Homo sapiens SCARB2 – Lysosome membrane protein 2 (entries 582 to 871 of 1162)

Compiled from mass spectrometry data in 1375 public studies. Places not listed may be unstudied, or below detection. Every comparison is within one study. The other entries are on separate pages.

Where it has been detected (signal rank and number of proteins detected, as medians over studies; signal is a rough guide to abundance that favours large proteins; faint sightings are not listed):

  colon submucosa/wall | rank 1400 of 3000 (1 study)
  1321N1 cells | rank 2700 of 11000 (1 study)
  placenta | rank 1000 of 1500 (2 studies, 960 to 1100)
  SW620 cells | rank 2200 of 6800 (3 studies, 840 to 3200)
  NCI-H2030 cells | rank 2000 of 5600 (2 studies, 1400 to 2500)
  skeletal muscle | rank 1400 of 2700 (8 studies, middle half 1100 to 1600)
  C3A cells | rank 1600 of 3400 (1 study)
  RPMI-8226 cells | rank 2100 of 6200 (2 studies, 1100 to 3000)
  MIA PaCa-2 cells | rank 2000 of 5600 (8 studies, middle half 1400 to 2300)
  alveolar type 2 epithelial cells | rank 1400 of 2600 (1 study)
  HEK293T cells (Homo sapiens with Severe acute respiratory syndrome coronavirus 2) | rank 1900 of 5200 (1 study)
  LM2 cells | rank 2300 of 7400 (1 study)
  neutrophils | rank 1400 of 2700 (2 studies, 760 to 2100)
  peripheral blood mononuclear cells | rank 2100 of 6100 (4 studies, 1800 to 3700)
  MDA-MB-231 cells | rank 1800 of 4600 (30 studies, middle half 1200 to 2300)
  neural stem cell spheroids | rank 1400 of 2600 (1 study)
  bile | rank 1200 of 2000 (2 studies, 1200 to 1300)
  SK-OV-3 cells | rank 1800 of 4400 (4 studies, 460 to 2500)
  cultured breast cell line | rank 2300 of 6900 (1 study)
  BeWo b30 cells | rank 1700 of 4000 (1 study)
  amnion | rank 1300 of 2100 (1 study)
  premotor cortex | rank 1700 of 3700 (1 study)
  mural thrombus | rank 1100 of 1700 (1 study)
  DAOY cells | rank 2100 of 5900 (2 studies, 1900 to 2400)
  trophoblast stem cells | rank 2000 of 5200 (2 studies, 1900 to 2000)
  SKOV3-IP1 cells | rank 2200 of 6300 (1 study)
  UM-UC-3 cells | rank 2000 of 5200 (1 study)
  LN-229 cells | rank 1200 of 2000 (2 studies, 500 to 1900)
  acute myeloid leukemia cells | rank 1800 of 4300 (1 study)
  T47D cells | rank 1700 of 3800 (7 studies, 940 to 3800)
  HBEC3-KT cells | rank 1900 of 4600 (1 study)
  monocyte-derived mature dendritic cells (Homo sapiens with Human alphaherpesvirus 1) | rank 1700 of 3900 (1 study)
  HCCLM3 cells | rank 2100 of 5800 (1 study)
  parietal cortex | rank 1700 of 3700 (1 study)
  A431 cells | rank 2500 of 7900 (3 studies, 1600 to 2600)
  RKO cells | rank 2300 of 6500 (6 studies, 1100 to 3200)
  right atrium | rank 2000 of 5200 (2 studies, 1700 to 2400)
  epithelial cells | rank 1500 of 2900 (1 study)
  A549 cells (Homo sapiens with Severe acute respiratory syndrome coronavirus 2) | rank 1700 of 3600 (3 studies, 1400 to 1700)
  thrombus | rank 1400 of 2300 (1 study)
  NCI-H929 cells | rank 2600 of 8500 (1 study)
  Huh7 cells (Homo sapiens with Dengue virus) | rank 1200 of 1800 (1 study)
  mature monocyte-derived dendritic cells | rank 1800 of 3800 (1 study)
  RERF-LC-KJ cells | rank 1700 of 3300 (1 study)
  skin-derived mast cells | rank 1900 of 4100 (1 study)
  mature monocyte-derived dendritic cells (Homo sapiens with human herpesvirus 1) | rank 1800 of 3800 (1 study)
  frontal lobe | rank 1600 of 3000 (1 study)
  WM-266-4 cells | rank 1500 of 2500 (1 study)
  SK-MEL-147 cells | rank 2600 of 8000 (1 study)
  UMRC-2 cells | rank 1500 of 2400 (1 study)
  urothelial tumoroids | rank 1900 of 3800 (1 study)
  trophectoderm-like cells | rank 2800 of 8600 (1 study)
  MNT-1 cells | rank 2300 of 5800 (2 studies, 2000 to 2600)
  appendix | rank 1400 of 2000 (1 study)
  peripheral blood AML blasts | rank 2300 of 5500 (1 study)
  motor cortex | rank 1700 of 3000 (1 study)
  ECRF24 cells | rank 1800 of 3300 (1 study)
  AML cells | rank 2400 of 6000 (3 studies, 1200 to 3000)
  SW480 and SW620 cells | rank 1900 of 3700 (1 study)
  Huh1 cells | rank 2400 of 5900 (2 studies, 1500 to 3300)
  HCT116 cells | rank 2400 of 5700 (26 studies, middle half 2000 to 2800)
  HAP1 cells | rank 2600 of 7100 (11 studies, middle half 2200 to 2900)
  stratum corneum | rank 1900 of 3500 (1 study)
  H1975 cells | rank 1700 of 3000 (1 study)
  NALM-6 cells | rank 2900 of 8100 (1 study)
  SK-BR-3 cells | rank 2400 of 5600 (3 studies, 2100 to 2600)
  A673 cells | rank 2500 of 5900 (2 studies)
  EOL-1 cells | rank 2500 of 5900 (1 study)
  KMS-34 cells | rank 2200 of 4700 (1 study)
  H460 cells | rank 2200 of 4800 (2 studies, 1500 to 3000)
  embryonic stem cells | rank 2700 of 6900 (5 studies, 1800 to 4000)
  A549 cells (Homo sapiens with Human adenovirus C serotype 5) | rank 2400 of 5600 (1 study)
  WPMY-1 cells | rank 1800 of 3100 (1 study)
  SCC-25 cells | rank 1900 of 3300 (1 study)
  HUVEC-CS cells | rank 2500 of 5900 (1 study)
  HMC3 cells | rank 3000 of 8100 (2 studies, 2400 to 3500)
  Hs 766T cells | rank 1700 of 2700 (1 study)
  Caki-2 cells | rank 1900 of 3300 (1 study)
  92-1 cells | rank 1800 of 2900 (1 study)
  occipital cortex | rank 2100 of 3800 (1 study)
  SUM159PT cells | rank 2500 of 5600 (5 studies, 1100 to 2700)
  Burkitt lymphoma tumor | rank 2400 of 4900 (1 study)
  pancreatic cancer cell lines | rank 2000 of 3500 (1 study)
  Expi293F cells | rank 2000 of 3400 (1 study)
  temporal lobe | rank 2100 of 3800 (1 study)
  embryoid bodies | rank 2900 of 7200 (1 study)
  induced pluripotent stem cells | rank 3100 of 7700 (14 studies, middle half 2600 to 3300)
  bone marrow plasma cells | rank 2500 of 4900 (2 studies, 1100 to 3900)
  low-grade serous ovarian carcinoma cell lines | rank 2600 of 5500 (1 study)
  OCI-Ly1 cells | rank 3100 of 7900 (1 study)
  iPS cells | rank 2300 of 4300 (3 studies, 2200 to 2900)
  T-ALL cells | rank 3100 of 7500 (1 study)
  C-28/I2 cells | rank 2200 of 3800 (1 study)
  middle temporal gyrus | rank 2000 of 3200 (1 study)
  hESC-derived organoids | rank 3100 of 7200 (1 study)
  HK-2 cells | rank 2500 of 4600 (2 studies, 2200 to 2700)
  tonsil | rank 2600 of 5000 (1 study)
  vertebra bone marrow | rank 2700 of 5400 (1 study)
  SiHa cells (Homo sapiens with Human papillomavirus type 16) | rank 2300 of 3900 (1 study)
  sensorimotor cortex | rank 2100 of 3200 (1 study)
  blood platelets | rank 2400 of 4100 (1 study)
  skull bone marrow | rank 2400 of 4300 (1 study)
  K562 cells | rank 3100 of 7000 (13 studies, middle half 2600 to 3300)
  soleus muscle | rank 2500 of 4700 (2 studies, 1600 to 3500)
  A549 cells (Homo sapiens with Influenza B virus) | rank 2700 of 5300 (1 study)
  KYSE-270 cells | rank 3400 of 8300 (1 study)
  SEM cells | rank 3400 of 8100 (1 study)
  CD8+ CAR-T cells | rank 3000 of 6400 (1 study)
  HaCaT cells | rank 3500 of 8400 (3 studies, 2400 to 4800)
  T-REx-293 cells | rank 3200 of 7100 (2 studies, 2300 to 4100)
  naive pluripotent stem cells | rank 2500 of 4300 (1 study)
  B cells | rank 2700 of 4900 (2 studies, 1500 to 3800)
  pelvis bone marrow | rank 2900 of 5500 (1 study)
  NIH:OVCAR-3 cells | rank 2700 of 4900 (1 study)
  HaCaT cells (Homo sapiens with Human alphaherpesvirus 1) | rank 3200 of 6600 (1 study)
  Mono-Mac-6 cells | rank 3000 of 6000 (1 study)
  Hep3B2.1-7 cells | rank 3200 of 6600 (1 study)
  NB4 cells | rank 2800 of 4900 (2 studies, 1500 to 4000)
  HCC1937 cells | rank 2500 of 4100 (1 study)
  U1 cells (Homo sapiens with Human immunodeficiency virus 1) | rank 3200 of 6400 (1 study)
  JeKo-1 cells | rank 3000 of 5500 (1 study)
  Panc-1 cells | rank 3400 of 7200 (4 studies, 1700 to 4300)
  JJN-3 cells | rank 3700 of 8400 (1 study)
  MDA-MB-231-LM2 cells | rank 3000 of 5600 (1 study)
  KBM-7 cells | rank 3500 of 7500 (1 study)
  ovarian clear cell carcinoma cells | rank 3200 of 6100 (1 study)
  iPSC-derived cardiomyocyte differentiation culture | rank 2700 of 4400 (1 study)
  MM6 cells | rank 3100 of 5900 (1 study)
  PL-21 cells | rank 3100 of 5700 (1 study)
  Flp-In 293 cells | rank 3600 of 7700 (1 study)
  SIG-M5 cells | rank 3100 of 5800 (1 study)
  U937 cells | rank 3000 of 5400 (6 studies, 1800 to 3400)
  ES-2 cells | rank 2900 of 4800 (1 study)
  Jurkat cells | rank 3500 of 7100 (8 studies, middle half 3500 to 4100)
  hippocampal graft (Homo sapiens with Mus musculus) | rank 3700 of 7600 (1 study)
  T cells | rank 3000 of 5100 (1 study)
  OCI-AML3 cells | rank 2800 of 4300 (3 studies, 1800 to 3700)
  blood neutrophils | rank 2800 of 4400 (4 studies, 1800 to 3100)
  EGI-1 cells | rank 3300 of 5800 (1 study)
  KG-1a cells | rank 3300 of 6000 (1 study)
  MEG-01 cells | rank 3700 of 7300 (2 studies, 3600 to 3800)
  pluripotent stem cells | rank 3300 of 5600 (1 study)
  HL-60 cells | rank 3300 of 5500 (2 studies, 3000 to 3600)
  Kasumi-1 cells | rank 3400 of 5900 (1 study)
  urothelial cells (Homo sapiens with BK polyomavirus) | rank 3900 of 7500 (1 study)
  SET-2 cells | rank 3500 of 5900 (1 study)
  RC-K8 cells | rank 4000 of 7800 (1 study)
  H9 embryonic stem cells | rank 3000 of 4600 (1 study)
  urothelial cells | rank 3900 of 7500 (1 study)
  luminal progenitor cells | rank 3500 of 5800 (1 study)
  CD34+ hematopoietic stem/progenitor cells | rank 3900 of 7000 (1 study)
  OCI-AML2 cells | rank 3600 of 6100 (1 study)
  ML-2 cells | rank 3600 of 5800 (1 study)
  ME-1 cells | rank 3600 of 5800 (1 study)
  MV4-11 cells | rank 4000 of 7000 (4 studies, 3800 to 4500)
  MOLT-4 cells | rank 4000 of 6100 (1 study)
  OCI-AML5 cells | rank 3900 of 5900 (1 study)
  SNU-423 cells | rank 4200 of 6600 (1 study)
  MD55A3 cells | rank 4500 of 7700 (1 study)
  VL-17A cells | rank 4100 of 6100 (1 study)
  SKM-1 cells | rank 4100 of 6000 (1 study)
  CD4+ T cells | rank 4800 of 7700 (2 studies, 4600 to 4900)
  lymphoma cell lines | rank 5400 of 9100 (1 study)

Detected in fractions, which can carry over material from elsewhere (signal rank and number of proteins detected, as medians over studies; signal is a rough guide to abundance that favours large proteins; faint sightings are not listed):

  A549 cells, late endosomes (Homo sapiens with Influenza A virus) | rank 5 of 7200 (1 study)
  ARPE-19 cells, late endosomes | rank 17 of 2400 (1 study)
  IMR-90 cells, lysosomes | rank 13 of 1300 (1 study)
  NBL-S cells, plasma membrane | rank 29 of 4800 (1 study)
  SH-SY5Y cells, plasma membrane | rank 37 of 4600 (1 study)
  NGP cells, plasma membrane | rank 41 of 5500 (1 study)
  NLF cells, plasma membrane | rank 40 of 4300 (1 study)
  HEK293T cells, lysosomes | rank 34 of 2700 (1 study)
  SK-N-BE(2)-C cells, plasma membrane | rank 56 of 4900 (1 study)
  NB-EBC1 cells, plasma membrane | rank 65 of 5000 (1 study)
  SK-N-AS cells, plasma membrane | rank 65 of 4400 (1 study)
  A549 cells, early endosomes (Homo sapiens with Influenza A virus) | rank 90 of 7400 (1 study)
  IMR-5 cells, plasma membrane | rank 73 of 4500 (1 study)
  lung adenocarcinoma cell lines, membranes | rank 61 of 2200 (1 study)
  rhabdomyosarcoma cells, membranes | rank 94 of 4500 (1 study)
  engineered vascular tissue, soluble extract | rank 130 of 8100 (1 study)
  myoblasts, membranes | rank 83 of 3000 (1 study)
  vascular smooth muscle cells, extracellular vesicles | rank 120 of 3900 (1 study)
  Caco-2 cells, membranes | rank 110 of 2600 (1 study)
  SH-SY5Y cells, cell surface | rank 110 of 2300 (1 study)
  metastatic melanoma tissue, extracellular vesicles | rank 190 of 6000 (1 study)
  lung, extracellular vesicles | rank 110 of 1800 (1 study)
  adipocytes, mitochondria | rank 120 of 2000 (1 study)
  ARPE-19 cells, early endosomes | rank 150 of 2600 (1 study)
  L363 cells, cell surface | rank 170 of 3000 (1 study)
  HF-TERT fibroblasts, cell surface (Homo sapiens with human cytomegalovirus) | rank 140 of 1700 (1 study)
  fetal cortex cerebroids, insoluble extracellular matrix fraction | rank 170 of 2500 (1 study)
  skin, amyloid fibril extract | rank 150 of 1900 (1 study)
  OMM2.5 cells, extracellular vesicles | rank 150 of 1600 (1 study)
  substantia nigra, neuromelanin granules | rank 160 of 1800 (1 study)
  retinal pigment epithelium, mitochondria-enriched fraction | rank 240 of 4100 (1 study)
  dermal fibroblasts, microfibrils | rank 62 of 270 (1 study)
  MRC-5 cells, membranes | rank 160 of 1800 (2 studies, 87 to 240)
  U2OS cells, mitochondrial membranes | rank 240 of 3600 (1 study)
  K562 cells, lysosomes | rank 240 of 3700 (1 study)
  SHEP21N cells, membranes | rank 230 of 3200 (1 study)
  neuroblastoma xenograft, plasma membrane | rank 270 of 4300 (1 study)
  stromal vascular fraction, extracellular vesicles | rank 84 of 390 (1 study)
  MM.1S cells, cell surface | rank 240 of 2900 (1 study)
  carotid atherosclerotic plaque, extracellular vesicles | rank 150 of 1100 (1 study)
  K562 cells, lysosomal insoluble fraction | rank 280 of 3600 (1 study)
  glomerulus, cellular fraction | rank 230 of 2300 (1 study)
  foreskin fibroblasts, cytoplasm | rank 370 of 5900 (1 study)
  HepG2 cells, mitochondria | rank 210 of 1700 (1 study)
  Caco-2 cells, extracellular vesicles | rank 210 of 1700 (1 study)
  virions (Human betaherpesvirus 5 with Homo sapiens) | rank 270 of 2800 (1 study)
  fibroblasts, mitochondria | rank 250 of 2300 (1 study)
  Ewing sarcoma xenograft tumors, plasma membrane (Homo sapiens with Mus musculus) | rank 220 of 1800 (1 study)
  adipocytes, extracellular vesicles | rank 160 of 920 (1 study)
  myeloma cell lines, cell surface | rank 160 of 850 (1 study)
  retina, RIPA buffer extract | rank 360 of 4600 (1 study)
  P493-6 cells, membranes | rank 280 of 2700 (1 study)
  THP-1 macrophages, lipid droplets | rank 230 of 1600 (1 study)
  substantia nigra pars compacta, neuromelanin granules | rank 200 of 1200 (1 study)
  endothelial cells, extracellular vesicles | rank 200 of 1100 (1 study)
  HCT116 cells, membranes | rank 330 of 3100 (2 studies, 220 to 440)
  NCI-H358 tumoroids, extracellular matrix extract | rank 310 of 2500 (1 study)
  TOM-1 cells, cell surface | rank 300 of 2300 (1 study)
  glioblastoma cells, mitochondria-associated membranes | rank 560 of 7500 (1 study)
  hippocampus, RIPA buffer extract | rank 440 of 4200 (1 study)
  MIHA cells, extracellular vesicles | rank 290 of 1800 (1 study)
  liver, microsomes | rank 420 of 3800 (1 study)
  HEK293 cells, exported nanoparticle-condensate complexes | rank 370 of 2500 (1 study)
  middle frontal gyrus, membranes | rank 300 of 1700 (1 study)
  SUP-B15 cells, cell surface | rank 360 of 2300 (1 study)
  pancreatic cancer cell lines, nucleus | rank 420 of 2800 (1 study)
  HEK293T cells, extracellular vesicles | rank 370 of 2100 (3 studies, 320 to 600)
  cerebral cortex, microvessels | rank 640 of 6100 (1 study)
  ascites, extracellular vesicles | rank 440 of 2900 (1 study)
  kidney tubulointerstitium, cellular fraction | rank 360 of 2000 (1 study)
  trophectoderm stem cells, cell surface | rank 260 of 1000 (1 study)
  appendix, lysosome-enriched fraction | rank 390 of 2100 (1 study)
  kidney organoids, cellular fraction | rank 540 of 4100 (1 study)
  aortic valve, extracellular vesicles | rank 250 of 900 (1 study)
  AMO-1 cells, cell surface | rank 430 of 2600 (3 studies, 160 to 610)
  HEK293T cells, microsomes | rank 680 of 6400 (1 study)
  IMR-90 cells, soluble fraction | rank 720 of 7100 (1 study)
  RS4;11 cells, cell surface | rank 440 of 2600 (1 study)
  spinal cord, synaptoneurosomes | rank 660 of 5500 (1 study)
  breast fibroblasts, extracellular vesicles | rank 300 of 1100 (1 study)
  brain white matter, myelin | rank 610 of 4600 (1 study)
  urine, extracellular vesicles | rank 360 of 1600 (6 studies, 220 to 770)
  kidney organoids, extracellular matrix | rank 540 of 3500 (1 study)
  cardiac progenitor cells, extracellular vesicles | rank 330 of 1300 (1 study)
  OVCAR-8 cells, cell surface | rank 340 of 1300 (1 study)
  plasma cells, cell surface | rank 550 of 3500 (1 study)
  PNT2 cells, membranes | rank 520 of 3000 (1 study)
  ARPE-19 cells, extracellular vesicles | rank 390 of 1700 (1 study)
  SH-SY5Y cells, extracellular neuromelanin-like granules | rank 420 of 1900 (1 study)
  iPSC-derived astrocytes, extracellular vesicles (Homo sapiens with JC polyomavirus) | rank 580 of 3600 (1 study)
  HEK293T cells, REEP5-positive ER membrane vesicles | rank 580 of 3700 (1 study)
  trophectoderm stem cells, nanovesicles | rank 440 of 2100 (1 study)
  hippocampus, lysis buffer extract | rank 640 of 4300 (1 study)
  BV-173 cells, cell surface | rank 500 of 2500 (1 study)
  dermal fibroblasts, extracellular matrix | rank 380 of 1400 (1 study)
  virions (Zaire ebolavirus with Homo sapiens) | rank 590 of 3300 (1 study)
  RPMI 8226 cells, cell surface | rank 560 of 2900 (2 studies, 240 to 880)
  HAP1 cells, mitochondria | rank 550 of 2700 (1 study)
  fibroblasts, organelles | rank 860 of 6700 (1 study)
  fibroblasts, organelles (Homo sapiens with Murine respirovirus) | rank 860 of 6700 (1 study)
  HEK293T cells, mitochondria | rank 560 of 2800 (2 studies, 530 to 590)
  MDA-MB-231 cells, extracellular vesicles | rank 410 of 1500 (2 studies, 350 to 470)
  umbilical vein endothelial cells, mitochondria | rank 580 of 2900 (1 study)
  REH cells, cell surface | rank 520 of 2300 (1 study)
  U2OS cells, mitochondria | rank 500 of 2100 (1 study)
  COLO 205 cells, extracellular vesicles | rank 510 of 2100 (1 study)
  brain microvascular endothelial cells, extracellular vesicles | rank 590 of 2900 (1 study)
  HEK293 cells, mitochondria | rank 660 of 3400 (5 studies, 200 to 770)
  ASC52telo cells, extracellular vesicles | rank 690 of 3700 (1 study)
  lung, soluble fraction | rank 540 of 2300 (1 study)
  N/TERT keratinocytes, cell surface | rank 610 of 2800 (1 study)
  HEK293T cells, SEC61b-positive ER membrane vesicles | rank 480 of 1700 (1 study)
  Huh7 cells, cytoplasm | rank 880 of 5700 (1 study)
  iPSC-derived astrocytes, extracellular vesicles | rank 700 of 3600 (1 study)
  liver, low-speed pellet | rank 710 of 3600 (1 study)
  myeloma plasma cells, cell surface | rank 540 of 2000 (1 study)
  engineered vascular tissue, ECM-enriched extract (guanidine) | rank 1100 of 7800 (1 study)
  IMR-90 cells, insoluble fraction | rank 1000 of 7300 (1 study)
  SiHa cells, cytoplasm | rank 590 of 2200 (1 study)
  SH-SY5Y cells, mitochondria | rank 710 of 3000 (1 study)
  nasal epithelial cells, mucus | rank 860 of 4000 (1 study)
  LAPC-4 cells, extracellular vesicles | rank 1000 of 5600 (1 study)
  bronchial epithelial cells, mucus | rank 880 of 4000 (1 study)
  K562 cells, mitochondria | rank 790 of 3100 (1 study)
  LNCaP cells, extracellular vesicles | rank 880 of 3800 (1 study)
  fibroblasts, mitochondria-enriched membranes | rank 800 of 3100 (1 study)
  pancreatic cancer cell lines, cell surface | rank 890 of 3600 (1 study)